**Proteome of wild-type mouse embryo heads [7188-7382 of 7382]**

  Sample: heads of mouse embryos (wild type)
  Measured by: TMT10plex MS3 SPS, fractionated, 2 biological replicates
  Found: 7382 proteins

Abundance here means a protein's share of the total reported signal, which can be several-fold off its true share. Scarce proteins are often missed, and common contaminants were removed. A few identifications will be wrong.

gene,accession,description,share (ppm)
Ambra1,A2AH22,Activating molecule in BECN1-regulated autophagy protein 1,4.6
Dennd2b,Q924W7,DENN domain-containing protein 2B,4.6
Synm,Q70IV5,Synemin,4.5
Lysmd2,Q9D7V2,LysM and putative peptidoglycan-binding domain-containing protein 2,4.5
Irak1,Q62406,Interleukin-1 receptor-associated kinase 1,4.5
Cep290,Q6A078,Centrosomal protein of 290 kDa,4.5
Prickle2,Q80Y24,Prickle-like protein 2,4.5
Lrif1,Q8CDD9,Ligand-dependent nuclear receptor-interacting factor 1,4.5
Klf3,Q60980,Krueppel-like factor 3,4.5
Mib2,Q8R516,E3 ubiquitin-protein ligase MIB2,4.5
Stard3nl,Q9DCI3,STARD3 N-terminal-like protein,4.4
Zik1,Q80YP6,Zinc finger protein interacting with ribonucleoprotein K,4.4
Pax3,P24610,Paired box protein Pax-3,4.4
Ino80b,Q99PT3,INO80 complex subunit B,4.4
Minar2,Q8C4X7,Major intrinsically disordered NOTCH2-binding receptor 1-like homolog,4.4
Bckdk,O55028,Branched-chain alpha-ketoacid dehydrogenase kinase,4.4
Trim41,Q5NCC3,E3 ubiquitin-protein ligase TRIM41,4.4
Avil,O88398,Advillin,4.4
Nphp4,P59240,Nephrocystin-4,4.4
Cntln,A2AM05,Centlein,4.4
Utp14b,Q6EJB6,U3 small nucleolar RNA-associated protein 14 homolog B,4.4
Wrap53,Q8VC51,Telomerase Cajal body protein 1,4.4
Cep112,Q5PR68,Centrosomal protein of 112 kDa,4.3
Cry1,P97784,Cryptochrome-1,4.3
Cby1,Q9D1C2,Protein chibby homolog 1,4.3
Fhit,O89106,Bis(5'-adenosyl)-triphosphatase,4.3
Mtus2,Q3UHD3,Microtubule-associated tumor suppressor candidate 2 homolog,4.3
Trappc6a,Q78XR0,Trafficking protein particle complex subunit 6A,4.2
Bin2,D3Z6Q9,Bridging integrator 2,4.2
Pacsin1,Q61644,Protein kinase C and casein kinase substrate in neurons protein 1,4.2
Apbb2,Q9DBR4,Amyloid beta precursor protein binding family B member 2,4.2
Cars2,Q8BYM8,"Probable cysteine--tRNA ligase, mitochondrial",4.2
Sox21,Q811W0,Transcription factor SOX-21,4.2
Ing5,Q9D8Y8,Inhibitor of growth protein 5,4.2
Cbx4,O55187,E3 SUMO-protein ligase CBX4,4.2
Slc6a17,Q8BJI1,Sodium-dependent neutral amino acid transporter SLC6A17,4.1
Mlycd,Q99J39,"Malonyl-CoA decarboxylase, mitochondrial",4.1
Coa6,Q8BGD8,Cytochrome c oxidase assembly factor 6 homolog,4.1
Siah1a,P61092,E3 ubiquitin-protein ligase SIAH1A,4.1
Coprs,Q9CQ13,Coordinator of PRMT5 and differentiation stimulator,4.1
Crtc2,Q3U182,CREB-regulated transcription coactivator 2,4.1
Sema5a,Q62217,Semaphorin-5A,4.1
Thap4,Q6P3Z3,Peroxynitrite isomerase THAP4,4
Ephx2,P34914,Bifunctional epoxide hydrolase 2,4
Wdr24,Q8CFJ9,GATOR2 complex protein WDR24,4
Fggy,A2AJL3,FGGY carbohydrate kinase domain-containing protein,4
Tmco1,Q921L3,Calcium load-activated calcium channel,4
Dmtn,Q9WV69,Dematin,4
Rtel1,Q0VGM9,Regulator of telomere elongation helicase 1,4
Ddc,O88533,Aromatic-L-amino-acid decarboxylase,4
Tysnd1,Q9DBA6,Peroxisomal leader peptide-processing protease,3.9
Gnai1,B2RSH2,Guanine nucleotide-binding protein G(i) subunit alpha-1,3.8
Mtg1,Q8R2R6,Mitochondrial ribosome-associated GTPase 1,3.8
Sys1,Q78S06,Protein SYS1 homolog,3.8
Sgo2a,Q7TSY8,Shugoshin 2A,3.8
Anapc15,P60007,Anaphase-promoting complex subunit 15,3.8
Fam210a,Q8BGY7,Protein FAM210A,3.7
Znf426,Q8R1D1,Zinc finger protein 426,3.7
Dsg2,O55111,Desmoglein-2,3.7
Abca9,Q8K449,ATP-binding cassette sub-family A member 9,3.7
Rab39b,Q8BHC1,Ras-related protein Rab-39B,3.7
Gid4,Q9CPY6,Glucose-induced degradation protein 4 homolog,3.7
Cenps,Q9D084,Centromere protein S,3.7
Irx5,Q9JKQ4,Iroquois-class homeodomain protein IRX-5,3.7
Bche,Q03311,Cholinesterase,3.7
Fbxl16,A2RT62,F-box/LRR-repeat protein 16,3.7
Slitrk1,Q810C1,SLIT and NTRK-like protein 1,3.6
Thbs3,Q05895,Thrombospondin-3,3.6
Angptl1,Q640P2,Angiopoietin-related protein 1,3.6
Itprip,Q3TNL8,"Inositol 1,4,5-trisphosphate receptor-interacting protein",3.6
Gpr89,Q8BS95,Golgi pH regulator,3.5
Pfkfb4,Q6DTY7,"6-phosphofructo-2-kinase/fructose-2,6-bisphosphatase 4",3.5
Ifrd1,P19182,Interferon-related developmental regulator 1,3.5
Pctp,P53808,Phosphatidylcholine transfer protein,3.5
Dmwd,Q08274,Dystrophia myotonica WD repeat-containing protein,3.5
Cdh10,P70408,Cadherin-10,3.5
Tspyl5,Q69ZB3,Testis-specific Y-encoded-like protein 5,3.5
Akr1b7,P21300,Aldo-keto reductase family 1 member B7,3.5
Slc12a5,Q91V14,Solute carrier family 12 member 5,3.4
Klf12,O35738,Krueppel-like factor 12,3.4
Fchsd1,Q6PFY1,F-BAR and double SH3 domains protein 1,3.4
Cks1b,P61025,Cyclin-dependent kinases regulatory subunit 1,3.3
Iqsec2,Q5DU25,IQ motif and SEC7 domain-containing protein 2,3.3
Npr1,P18293,Atrial natriuretic peptide receptor 1,3.3
Adam9,Q61072,Disintegrin and metalloproteinase domain-containing protein 9,3.3
Sts,P50427,Steryl-sulfatase,3.3
Ankrd13d,Q6PD24,Ankyrin repeat domain-containing protein 13D,3.3
Bcl10,Q9Z0H7,B-cell lymphoma/leukemia 10,3.2
Pip4p1,Q3TWL2,"Type 1 phosphatidylinositol 4,5-bisphosphate 4-phosphatase",3.2
Bid,P70444,BH3-interacting domain death agonist,3.2
Galc,P54818,Galactocerebrosidase,3.2
Gprc5b,Q923Z0,G-protein coupled receptor family C group 5 member B,3.2
Pik3cb,Q8BTI9,"Phosphatidylinositol 4,5-bisphosphate 3-kinase catalytic subunit beta isoform",3.2
Cyp4f3,Q99N16,Cytochrome P450 4F3,3.1
Kif18b,Q6PFD6,Kinesin-like protein KIF18B,3.1
Lpcat4,Q6NVG1,Lysophospholipid acyltransferase LPCAT4,3.1
Zdhhc6,Q9CPV7,Palmitoyltransferase ZDHHC6,3.1
Amotl2,Q8K371,Angiomotin-like protein 2,3.1
Lrig1,P70193,Leucine-rich repeats and immunoglobulin-like domains protein 1,3.1
Rbm4,Q8C7Q4,RNA-binding protein 4,3
Mybph,P70402,Myosin-binding protein H,3
Csnk1d,Q9DC28,Casein kinase I isoform delta,3
Ung,P97931,Uracil-DNA glycosylase,3
Nt5dc3,Q3UHB1,5'-nucleotidase domain-containing protein 3,3
Loxl1,P97873,Lysyl oxidase homolog 1,3
Camk2b,P28652,Calcium/calmodulin-dependent protein kinase type II subunit beta,3
Taf9b,Q6NZA9,Transcription initiation factor TFIID subunit 9B,3
Man2b2,O54782,Epididymis-specific alpha-mannosidase,3
Atp2c2,A7L9Z8,Calcium-transporting ATPase type 2C member 2,3
Enpp4,Q8BTJ4,Bis(5'-adenosyl)-triphosphatase enpp4,2.9
Hmgcs2,P54869,"Hydroxymethylglutaryl-CoA synthase, mitochondrial",2.9
Alyref2,Q9JJW6,Aly/REF export factor 2,2.9
Fmnl1,Q9JL26,Formin-like protein 1,2.9
Rab11fip1,Q9D620,Rab11 family-interacting protein 1,2.9
Ddr1,Q03146,Epithelial discoidin domain-containing receptor 1,2.9
Mier3,Q3UHF3,Mesoderm induction early response protein 3,2.8
Tspan13,Q9D8C2,Tetraspanin-13,2.8
Psd3,Q2PFD7,PH and SEC7 domain-containing protein 3,2.8
Dcbld2,Q91ZV3,"Discoidin, CUB and LCCL domain-containing protein 2",2.8
Wipf1,Q8K1I7,WAS/WASL-interacting protein family member 1,2.7
Bicral,Q8CHH5,BRD4-interacting chromatin-remodeling complex-associated protein-like,2.7
Hoxb5,P09079,Homeobox protein Hox-B5,2.6
Cebpzos,Q8BTE5,Protein CEBPZOS,2.6
Dapk2,Q8VDF3,Death-associated protein kinase 2,2.6
Trdmt1,O55055,tRNA (cytosine(38)-C(5))-methyltransferase,2.6
Jam3,Q9D8B7,Junctional adhesion molecule C,2.6
Hycc1,Q6P9N1,Hyccin,2.5
Tle1,Q62440,Transducin-like enhancer protein 1,2.5
Lrig3,Q6P1C6,Leucine-rich repeats and immunoglobulin-like domains protein 3,2.5
Borcs7,Q9CRC6,BLOC-1-related complex subunit 7,2.5
Kcp,Q3U492,Kielin/chordin-like protein,2.5
Wdr62,Q3U3T8,WD repeat-containing protein 62,2.5
A1bg,Q19LI2,Alpha-1B-glycoprotein,2.4
Dusp28,Q8BTR5,Dual specificity phosphatase 28,2.4
Rbm4b,Q8VE92,RNA-binding protein 4B,2.4
Meis3,P97368,Homeobox protein Meis3,2.4
Manba,Q8K2I4,Beta-mannosidase,2.4
Syt6,Q9R0N8,Synaptotagmin-6,2.4
Rps6ka2,Q9WUT3,Ribosomal protein S6 kinase alpha-2,2.4
Glb1l,Q8VC60,Beta-galactosidase-1-like protein,2.4
Pusl1,A2ADA5,tRNA pseudouridine synthase-like 1,2.3
Gipc3,Q8R5M0,PDZ domain-containing protein GIPC3,2.3
Mrpl20,Q9CQL4,Large ribosomal subunit protein bL20m,2.3
Tsen54,Q8C2A2,tRNA-splicing endonuclease subunit Sen54,2.3
Atp13a3,Q5XF89,Polyamine-transporting ATPase 13A3,2.2
Ogfod3,Q9D136,2-oxoglutarate and iron-dependent oxygenase domain-containing protein 3,2.2
Ttbk2,Q3UVR3,Tau-tubulin kinase 2,2.2
Zmym5,Q3U2E2,Zinc finger MYM-type protein 5,2.2
Znf235,Q61116,Zinc finger protein 235,2.2
Ssbp3,Q9D032,Single-stranded DNA-binding protein 3,2.2
Bloc1s3,Q5U5M8,Biogenesis of lysosome-related organelles complex 1 subunit 3,2.2
Syngr3,Q8R191,Synaptogyrin-3,2.1
Eif4e3,Q9DBB5,Eukaryotic translation initiation factor 4E type 3,2.1
Rogdi,Q3TDK6,Protein rogdi homolog,2.1
Talpid3,E9PV87,Protein TALPID3,2.1
Q9CR55,Q9CR55,UPF0547 protein C16orf87 homolog,2.1
Pou2f2,Q00196,"POU domain, class 2, transcription factor 2",2.1
Twist2,Q9D030,Twist-related protein 2,2
Apba3,O88888,Amyloid-beta A4 precursor protein-binding family A member 3,2
Bloc1s5,Q8R015,Biogenesis of lysosome-related organelles complex 1 subunit 5,2
Vamp3,P63024,Vesicle-associated membrane protein 3,1.9
Pigo,Q9JJI6,"GPI ethanolamine phosphate transferase 3, catalytic subunit",1.9
Rflna,Q7TS73,Refilin-A,1.9
Btbd9,Q8C726,BTB/POZ domain-containing protein 9,1.9
Tbrg1,Q3UB74,Transforming growth factor beta regulator 1,1.9
Dvl1,P51141,Segment polarity protein dishevelled homolog DVL-1,1.9
Tex9,Q9D845,Testis-expressed protein 9,1.9
Ca14,Q9WVT6,Carbonic anhydrase 14,1.8
Eps8l2,Q99K30,Epidermal growth factor receptor kinase substrate 8-like protein 2,1.8
Arhgef15,Q5FWH6,Rho guanine nucleotide exchange factor 15,1.8
Grk5,Q8VEB1,G protein-coupled receptor kinase 5,1.7
Sema5b,Q60519,Semaphorin-5B,1.7
Cep152,A2AUM9,Centrosomal protein of 152 kDa,1.7
Vtn,P29788,Vitronectin,1.6
Ift70b,Q9CY00,Intraflagellar transport protein 70B,1.6
Dnmt3c,P0DOY1,DNA (cytosine-5)-methyltransferase 3C,1.5
Sumf1,Q8R0F3,Formylglycine-generating enzyme,1.5
Pde10a,Q8CA95,"cAMP and cAMP-inhibited cGMP 3',5'-cyclic phosphodiesterase 10A",1.5
Otud5,Q3U2S4,OTU domain-containing protein 5,1.5
Osbpl10,S4R1M9,Oxysterol-binding protein-related protein 10,1.4
Ssh1,Q76I79,Protein phosphatase Slingshot homolog 1,1.4
Naaa,Q9D7V9,N-acylethanolamine-hydrolyzing acid amidase,1.3
Q3UUX7,Q3UUX7,Uncharacterized protein C4orf46 homolog,1.3
Plekhj1,Q9D240,Pleckstrin homology domain-containing family J member 1,1.3
Ticrr,Q8BQ33,Treslin,1.2
Bora,Q8BS90,Protein aurora borealis,1.2
Spink1,P09036,Serine protease inhibitor Kazal-type 1,1.1
Mrnip,Q9D1F5,MRN complex-interacting protein,1
Snapc1,Q8K0S9,snRNA-activating protein complex subunit 1,0.99
Syde1,Q9DBZ9,Rho GTPase-activating protein SYDE1,0.98
F2r,P30558,Proteinase-activated receptor 1,0.94
Xrcc4,Q924T3,DNA repair protein XRCC4,0.93
Scg2,Q03517,Secretogranin-2,0.9
Dolk,Q8R2Y3,Dolichol kinase,0.89
Rfx2,P48379,DNA-binding protein RFX2,0.8